# Mus musculus Cytochrome c oxidase subunit 2 (COX2)

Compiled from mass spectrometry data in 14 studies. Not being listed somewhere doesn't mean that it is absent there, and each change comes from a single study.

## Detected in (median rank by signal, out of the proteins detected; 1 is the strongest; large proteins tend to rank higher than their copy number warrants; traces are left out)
• Hepa 1-6 cells; no. 120 of 4500 (1 study)
• AML12 cells; no. 240 of 3900 (2 studies, 220 to 270)
• somites; no. 760 of 7500 (1 study)
• anterior presomitic mesoderm; no. 770 of 7500 (1 study)
• posterior presomitic mesoderm; no. 1100 of 7400 (1 study)
• synovial fluid cells; no. 840 of 3100 (1 study)
• fibroblasts; no. 1400 of 7900 (1 study)
• muscle; no. 920 of 3500 (1 study)
• RAW264.7 cells (Mus musculus with Streptococcus suis); no. 1400 of 2800 (1 study)
• B cells; no. 2400 of 7500 (1 study)
• lung fibroblasts; no. 2900 of 7100 (1 study)
• ML-1 cells; no. 4400 of 7000 (1 study)

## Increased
• voluntary wheel running vs sedentary, female mice at ZT4, in biceps femoris muscle of young mice: 1.5-fold (n=3)
• voluntary wheel running vs sedentary, female mice at ZT16, in biceps femoris muscle of young mice: 1.5-fold (n=3)
• 450 mOsm/l medium vs 350 mOsm/l control, both at 37 °C, in quiescent primary lung fibroblasts from mice, grown to confluence in culture: 1.5-fold (n=2)
• 32 °C vs 37 °C, both in 350 mOsm/l medium, in quiescent primary lung fibroblasts from mice, grown to confluence in culture: 1.7-fold (n=2)

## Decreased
• TLR9 ligand added vs none, in wild-type B cells stimulated with anti-IgM and anti-CD40, in splenic CD23+ B cells from mice, purified and stimulated in vitro: 1.3-fold (n=4)
• TLR9 ligand added vs none, in Rock1 knockout B cells stimulated with anti-IgM and anti-CD40, in splenic CD23+ B cells from mice, purified and stimulated in vitro: 1.4-fold (n=4)
• tetrathiomolybdate (48 h) vs untreated, in mouse EO771.ML1 mammary tumour cells: 5-fold

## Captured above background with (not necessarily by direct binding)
• CD5-OST pull-down vs wild-type control pull-down, not stimulated, in Strep-Tactin pull-downs from short-term expanded primary CD4+ T cells of mice: 3.3-fold (n=3)
• CD5-OST pull-down vs wild-type control pull-down, anti-CD3 and anti-CD4 stimulation for 30 s, in Strep-Tactin pull-downs from short-term expanded primary CD4+ T cells of mice: 6.5-fold (n=3)
• CD5-OST pull-down vs wild-type control pull-down, anti-CD3 and anti-CD4 stimulation for 120 s, in Strep-Tactin pull-downs from short-term expanded primary CD4+ T cells of mice: 5.6-fold (n=3)
• CD5-OST pull-down vs wild-type control pull-down, anti-CD3 and anti-CD4 stimulation for 300 s, in Strep-Tactin pull-downs from short-term expanded primary CD4+ T cells of mice: 7.1-fold (n=3)
• CD3ζ-OST pull-down vs untagged control, both stimulated with N4 for 30 s, in Strep-Tactin pull-downs from short-term expanded OT-I CD8+ T cells of mice: 3-fold (n=3)